## Uncharacterized protein YxbD (yxbD), Bacillus subtilis

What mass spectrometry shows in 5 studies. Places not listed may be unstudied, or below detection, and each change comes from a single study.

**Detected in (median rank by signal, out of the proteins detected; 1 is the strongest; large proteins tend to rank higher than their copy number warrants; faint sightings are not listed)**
* spores and germinating cells  rank 630 of 1500 (1 study)
* spores  rank 760 of 1300 (1 study)
* cultured cells  rank 890 of 1600 (1 study)
* pellicle biofilm  rank 1500 of 2500 (1 study)

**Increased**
* transition phase vs late exponential phase, wild type, in Bacillus subtilis 168 cells grown in LB: 2.4x (n=4)
* 20 h vs 8 h of biofilm growth, in pellicle biofilm of Bacillus subtilis NCIB 3610: 6.6x (n=3)
* 32 h vs 8 h of biofilm growth, in pellicle biofilm of Bacillus subtilis NCIB 3610: 8.2x (n=3)